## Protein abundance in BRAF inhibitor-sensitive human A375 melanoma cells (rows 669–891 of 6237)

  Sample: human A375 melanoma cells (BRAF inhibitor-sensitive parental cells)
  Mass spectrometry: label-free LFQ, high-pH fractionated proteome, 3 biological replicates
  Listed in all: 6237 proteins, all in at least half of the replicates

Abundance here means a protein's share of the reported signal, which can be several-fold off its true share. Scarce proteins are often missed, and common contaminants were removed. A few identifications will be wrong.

rank	gene	accession	name	share (ppm)
669	CALU	O43852	Calumenin	210
670	SUB1	P53999	Activated RNA polymerase II transcriptional coactivator p15	210
671	EHD4	Q9H223	EH domain-containing protein 4	210
672	EMG1	Q92979	Ribosomal RNA small subunit methyltransferase NEP1	210
673	PPP2CA	P67775	Serine/threonine-protein phosphatase 2A catalytic subunit alpha isoform	210
674	PSMD8	P48556	26S proteasome non-ATPase regulatory subunit 8	210
675	C1QBP	Q07021	Complement component 1 Q subcomponent-binding protein, mitochondrial	210
676	HK2	P52789	Hexokinase-2	210
677	TAF15	Q92804	TATA-binding protein-associated factor 2N	210
678	PSMB7	Q99436	Proteasome subunit beta type-7	210
679	TBCA	O75347	Tubulin-specific chaperone A	210
680	SRP9	P49458	Signal recognition particle 9 kDa protein	210
681	USP11	P51784	Ubiquitin carboxyl-terminal hydrolase 11	210
682	AIMP1	Q12904	Aminoacyl tRNA synthase complex-interacting multifunctional protein 1	210
683	MAP1B	P46821	Microtubule-associated protein 1B	210
684	TOMM40	O96008	Mitochondrial import receptor subunit TOM40 homolog	210
685	RTCB	Q9Y3I0	RNA-splicing ligase RtcB homolog	210
686	MRTO4	Q9UKD2	mRNA turnover protein 4 homolog	200
687	SLC25A3	Q00325	Solute carrier family 25 member 3	200
688	SRP72	O76094	Signal recognition particle subunit SRP72	200
689	VAT1	Q99536	Synaptic vesicle membrane protein VAT-1 homolog	200
690	RAB5C	P51148	Ras-related protein Rab-5C	200
691	LONP1	P36776	Lon protease homolog, mitochondrial	200
692	CPNE3	O75131	Copine-3	200
693	TIAL1	Q01085	Nucleolysin TIAR	200
694	CTNND1	O60716	Catenin delta-1	200
695	PCMT1	P22061	Protein-L-isoaspartate(D-aspartate) O-methyltransferase	200
696	ETFB	P38117	Electron transfer flavoprotein subunit beta	200
697	DDOST	P39656	Dolichyl-diphosphooligosaccharide--protein glycosyltransferase 48 kDa subunit	200
698	ADAR	P55265	Double-stranded RNA-specific adenosine deaminase	200
699	ERP29	P30040	Endoplasmic reticulum resident protein 29	200
700	DIAPH1	O60610	Protein diaphanous homolog 1	200
701	HNRNPUL1	Q9BUJ2	Heterogeneous nuclear ribonucleoprotein U-like protein 1	200
702	APEX1	P27695	DNA repair nuclease/redox regulator APEX1	200
703	RPS29	P62273	Small ribosomal subunit protein uS14	200
704	ATP1B3	P54709	Sodium/potassium-transporting ATPase subunit beta-3	200
705	RAB11B/RAB11A	Q15907	Ras-related protein Rab-11B	200
706	NOP56	O00567	Nucleolar protein 56	200
707	PRPF38B	Q5VTL8	Pre-mRNA-splicing factor 38B	200
708	UMPS	P11172	Uridine 5'-monophosphate synthase	200
709	HNRNPDL	O14979	Heterogeneous nuclear ribonucleoprotein D-like	200
710	UBA6	A0AVT1	Ubiquitin-like modifier-activating enzyme 6	200
711	MCM5	P33992	DNA replication licensing factor MCM5	200
712	ALDH7A1	P49419	Alpha-aminoadipic semialdehyde dehydrogenase	200
713	PSMB6	P28072	Proteasome subunit beta type-6	200
714	UGGT1	Q9NYU2	UDP-glucose:glycoprotein glucosyltransferase 1	190
715	ENSP00000355541_p.N1967D	ENSP00000355541_p.N1967D		190
716	ACTR1A	P61163	Alpha-centractin	190
717	CTTN	Q14247	Src substrate cortactin	190
718	RPA2	P15927	Replication protein A 32 kDa subunit	190
719	MTA2	O94776	Metastasis-associated protein MTA2	190
720	XPOT	O43592	Exportin-T	190
721	DYNLL1	P63167	Dynein light chain 1, cytoplasmic	190
722	ARF4	P18085	ADP-ribosylation factor 4	190
723	DLD	P09622	Dihydrolipoyl dehydrogenase, mitochondrial	190
724	NQO1	P15559	NAD(P)H dehydrogenase [quinone] 1	190
725	EIF3K	Q9UBQ5	Eukaryotic translation initiation factor 3 subunit K	190
726	FARSB	Q9NSD9	Phenylalanine--tRNA ligase beta subunit	190
727	CDC37	Q16543	Hsp90 co-chaperone Cdc37	190
728	LAMC1	P11047	Laminin subunit gamma-1	190
729	IARS2	Q9NSE4	Isoleucine--tRNA ligase, mitochondrial	190
730	APMAP	Q9HDC9	Adipocyte plasma membrane-associated protein	190
731	EIF1	P41567	Eukaryotic translation initiation factor 1	190
732	ROCK2	O75116	Rho-associated protein kinase 2	190
733	PDHB	P11177	Pyruvate dehydrogenase E1 component subunit beta, mitochondrial	190
734	RBBP4	Q09028	Histone-binding protein RBBP4	190
735	ATAD3A	Q9NVI7	ATPase family AAA domain-containing protein 3A	180
736	S100A16	Q96FQ6	Protein S100-A16	180
737	STAT1	P42224	Signal transducer and activator of transcription 1-alpha/beta	180
738	RANBP2	P49792	E3 SUMO-protein ligase RanBP2	180
739	NUP93	Q8N1F7	Nuclear pore complex protein Nup93	180
740	DDX19A	Q9NUU7	ATP-dependent RNA helicase DDX19A	180
741	FABP5	Q01469	Fatty acid-binding protein 5	180
742	ARHGEF2	Q92974	Rho guanine nucleotide exchange factor 2	180
743	RPA3	P35244	Replication protein A 14 kDa subunit	180
744	UQCRC1	P31930	Cytochrome b-c1 complex subunit 1, mitochondrial	180
745	ECHS1	P30084	Enoyl-CoA hydratase, mitochondrial	180
746	DCTN1	Q14203	Dynactin subunit 1	180
747	EZR	P15311	Ezrin	180
748	NFKB2	Q00653	Nuclear factor NF-kappa-B p100 subunit	180
749	SMS	P52788	Spermine synthase	180
750	RTRAF	Q9Y224	RNA transcription, translation and transport factor protein	180
751	MAGOHB	Q96A72	Protein mago nashi homolog 2	180
752	MRPS27	Q92552	Small ribosomal subunit protein mS27	180
753	SEC23B	Q15437	Protein transport protein Sec23B	180
754	CORO1C	Q9ULV4	Coronin-1C	180
755	BCLAF1	Q9NYF8	Bcl-2-associated transcription factor 1	180
756	CCAR2	Q8N163	Cell cycle and apoptosis regulator protein 2	180
757	AP2A1	O95782	AP-2 complex subunit alpha-1	180
758	UCHL5	Q9Y5K5	Ubiquitin carboxyl-terminal hydrolase isozyme L5	180
759	ADH5	P11766	Alcohol dehydrogenase class-3	180
760	RCN1	Q15293	Reticulocalbin-1	180
761	UBE2K	P61086	Ubiquitin-conjugating enzyme E2 K	180
762	GNL3	Q9BVP2	Guanine nucleotide-binding protein-like 3	180
763	ERAP1	Q9NZ08	Endoplasmic reticulum aminopeptidase 1	170
764	DNMT1	P26358	DNA (cytosine-5)-methyltransferase 1	170
765	NOMO2/NOMO3	Q5JPE7	BOS complex subunit NOMO2	170
766	CSNK2B	P67870	Casein kinase II subunit beta	170
767	UGP2	Q16851	UTP--glucose-1-phosphate uridylyltransferase	170
768	CNDP2	Q96KP4	Cytosolic non-specific dipeptidase	170
769	ECH1	Q13011	Delta(3,5)-Delta(2,4)-dienoyl-CoA isomerase, mitochondrial	170
770	KPNA6	O60684	Importin subunit alpha-7	170
771	SMC4	Q9NTJ3	Structural maintenance of chromosomes protein 4	170
772	SFXN1	Q9H9B4	Sideroflexin-1	170
773	SSBP1	Q04837	Single-stranded DNA-binding protein, mitochondrial	170
774	NAT10	Q9H0A0	RNA cytidine acetyltransferase	170
775	RBM12	Q9NTZ6	RNA-binding protein 12	170
776	G3BP2	Q9UN86	Ras GTPase-activating protein-binding protein 2	170
777	RPRD1B	Q9NQG5	Regulation of nuclear pre-mRNA domain-containing protein 1B	170
778	MYBBP1A	Q9BQG0	Myb-binding protein 1A	170
779	ENSP00000447942_p.P65S	ENSP00000447942_p.P65S		170
780	GNPDA1	P46926	Glucosamine-6-phosphate deaminase 1	170
781	KRT18	P05783	Keratin, type I cytoskeletal 18	170
782	UFM1	P61960	Ubiquitin-fold modifier 1	170
783	AIFM1	O95831	Apoptosis-inducing factor 1, mitochondrial	170
784	AIMP2	Q13155	Aminoacyl tRNA synthase complex-interacting multifunctional protein 2	170
785	TCOF1	Q13428	Treacle protein	170
786	RAB6A	P20340	Ras-related protein Rab-6A	170
787	SNRNP40	Q96DI7	U5 small nuclear ribonucleoprotein 40 kDa protein	170
788	EIF5B	O60841	Eukaryotic translation initiation factor 5B	170
789	BAG3	O95817	BAG family molecular chaperone regulator 3	170
790	TOMM22	Q9NS69	Mitochondrial import receptor subunit TOM22 homolog	170
791	TPM4	P67936	Tropomyosin alpha-4 chain	160
792	TPD52L2	O43399	Tumor protein D54	160
793	NMT1	P30419	Glycylpeptide N-tetradecanoyltransferase 1	160
794	TXNDC17	Q9BRA2	Thioredoxin domain-containing protein 17	160
795	GEMIN5	Q8TEQ6	Gem-associated protein 5	160
796	TOMM70	O94826	Mitochondrial import receptor subunit TOM70	160
797	EIF5	P55010	Eukaryotic translation initiation factor 5	160
798	PSMD4	P55036	26S proteasome non-ATPase regulatory subunit 4	160
799	EFHD2	Q96C19	EF-hand domain-containing protein D2	160
800	PRPS1	P60891	Ribose-phosphate pyrophosphokinase 1	160
801	GBE1	Q04446	1,4-alpha-glucan-branching enzyme	160
802	BPNT1	O95861	3'(2'),5'-bisphosphate nucleotidase 1	160
803	TYMS	P04818	Thymidylate synthase	160
804	PYGL	P06737	Glycogen phosphorylase, liver form	160
805	LYPLA2	O95372	Acyl-protein thioesterase 2	160
806	IGF2BP3	O00425	Insulin-like growth factor 2 mRNA-binding protein 3	160
807	AP1B1	Q10567	AP-1 complex subunit beta-1	160
808	HEXB	P07686	Beta-hexosaminidase subunit beta	160
809	ALYREF	Q86V81	THO complex subunit 4	160
810	IDH3A	P50213	Isocitrate dehydrogenase [NAD] subunit alpha, mitochondrial	160
811	COLGALT1	Q8NBJ5	Procollagen galactosyltransferase 1	160
812	PPFIBP1	Q86W92	Liprin-beta-1	160
813	MVP	Q14764	Major vault protein	160
814	ANXA11	P50995	Annexin A11	160
815	HSD17B4	P51659	Peroxisomal multifunctional enzyme type 2	160
816	EIF4B	P23588	Eukaryotic translation initiation factor 4B	160
817	EEF1A2	Q05639	Elongation factor 1-alpha 2	160
818	LAMB1	P07942	Laminin subunit beta-1	160
819	KPNA4	O00629	Importin subunit alpha-3	160
820	A0A1W2PNV4	A0A1W2PNV4	Actin-related protein 2/3 complex subunit 1A	160
821	MYG1	Q9HB07	MYG1 exonuclease	160
822	ENSP00000367992_p.G190E	ENSP00000367992_p.G190E		160
823	RPS6KA1	Q15418	Ribosomal protein S6 kinase alpha-1	160
824	PRPF4	O43172	U4/U6 small nuclear ribonucleoprotein Prp4	160
825	HMBS	P08397	Porphobilinogen deaminase	160
826	TTLL12	Q14166	Tubulin--tyrosine ligase-like protein 12	160
827	NCAPD2	Q15021	Condensin complex subunit 1	160
828	RPL29	P47914	Large ribosomal subunit protein eL29	160
829	CEMIP2	Q9UHN6	Cell surface hyaluronidase CEMIP2	160
830	PAK2	Q13177	Serine/threonine-protein kinase PAK 2	160
831	ITPA	Q9BY32	Inosine triphosphate pyrophosphatase	150
832	SMARCA4	P51532	SWI/SNF-related matrix-associated actin-dependent regulator of chromatin subfamily A member 4	150
833	ITGA1	P56199	Integrin alpha-1	150
834	U2SURP	O15042	U2 snRNP-associated SURP motif-containing protein	150
835	ENSP00000366396_p.K373E	ENSP00000366396_p.K373E		150
836	PPP2R2A	P63151	Serine/threonine-protein phosphatase 2A 55 kDa regulatory subunit B alpha isoform	150
837	SNRPA	P09012	U1 small nuclear ribonucleoprotein A	150
838	SBDS	Q9Y3A5	Ribosome maturation protein SBDS	150
839	ABHD14B	Q96IU4	Putative protein-lysine deacylase ABHD14B	150
840	SUGT1	Q9Y2Z0	Protein SGT1 homolog	150
841	ELAC2	Q9BQ52	Zinc phosphodiesterase ELAC protein 2	150
842	COX5B	P10606	Cytochrome c oxidase subunit 5B, mitochondrial	150
843	SMC3	Q9UQE7	Structural maintenance of chromosomes protein 3	150
844	HPCAL1	P37235	Hippocalcin-like protein 1	150
845	GOLGB1	Q14789	Golgin subfamily B member 1	150
846	MTREX	P42285	Exosome RNA helicase MTR4	150
847	MYO1C	O00159	Unconventional myosin-Ic	150
848	CTNNB1	P35222	Catenin beta-1	150
849	RNPEP	Q9H4A4	Aminopeptidase B	150
850	SMC1A	Q14683	Structural maintenance of chromosomes protein 1A	150
851	RAE1	P78406	mRNA export factor RAE1	150
852	DCPS	Q96C86	m7GpppX diphosphatase	150
853	GNAS	Q5JWF2	Guanine nucleotide-binding protein G(s) subunit alpha isoforms XLas	150
854	CLUH	A0A494C0R8	Clustered mitochondria protein homolog	150
855	TOMM34	Q15785	Mitochondrial import receptor subunit TOM34	150
856	MSH6	P52701	DNA mismatch repair protein Msh6	150
857	PRMT5	O14744	Protein arginine N-methyltransferase 5	150
858	CAB39	Q9Y376	Calcium-binding protein 39	150
859	NDRG1	Q92597	Protein NDRG1	150
860	SF3A3	Q12874	Splicing factor 3A subunit 3	150
861	CYFIP1	Q7L576	Cytoplasmic FMR1-interacting protein 1	150
862	DNAJB1	P25685	DnaJ homolog subfamily B member 1	150
863	GTPBP4	Q9BZE4	GTP-binding protein 4	150
864	DDX39B	Q13838	Spliceosome RNA helicase DDX39B	150
865	BOD1L1	Q8NFC6	Biorientation of chromosomes in cell division protein 1-like 1	150
866	ENSP00000384537_p.K117E	ENSP00000384537_p.K117E		150
867	PLRG1	O43660	Pleiotropic regulator 1	150
868	EIF2B1	Q14232	Translation initiation factor eIF2B subunit alpha	150
869	EIF2AK2	P19525	Interferon-induced, double-stranded RNA-activated protein kinase	150
870	NCBP1	Q09161	Nuclear cap-binding protein subunit 1	150
871	HMGB2	P26583	High mobility group protein B2	150
872	TWF1	Q12792	Twinfilin-1	150
873	SRRT	Q9BXP5	Serrate RNA effector molecule homolog	150
874	EIF2S2	P20042	Eukaryotic translation initiation factor 2 subunit 2	150
875	DUT	P33316	Deoxyuridine 5'-triphosphate nucleotidohydrolase, mitochondrial	150
876	PDCD6	O75340	Programmed cell death protein 6	150
877	PAFAH1B1	P43034	Platelet-activating factor acetylhydrolase IB subunit beta	150
878	EPHA2	P29317	Ephrin type-A receptor 2	150
879	SON	P18583	Protein SON	150
880	METAP2	P50579	Methionine aminopeptidase 2	150
881	NRDC	O43847	Nardilysin	150
882	HADH	Q16836	Hydroxyacyl-coenzyme A dehydrogenase, mitochondrial	150
883	PUM3	Q15397	Pumilio homolog 3	150
884	TXNDC12	O95881	Thioredoxin domain-containing protein 12	150
885	ESYT1	Q9BSJ8	Extended synaptotagmin-1	150
886	CELF1	Q92879	CUGBP Elav-like family member 1	140
887	PNPT1	Q8TCS8	Polyribonucleotide nucleotidyltransferase 1, mitochondrial	140
888	ATP5F1D	P30049	ATP synthase F(1) complex subunit delta, mitochondrial	140
889	SEC31A	O94979	Protein transport protein Sec31A	140
890	AP1M1	Q9BXS5	AP-1 complex subunit mu-1	140
891	RELA	Q04206	Transcription factor p65	140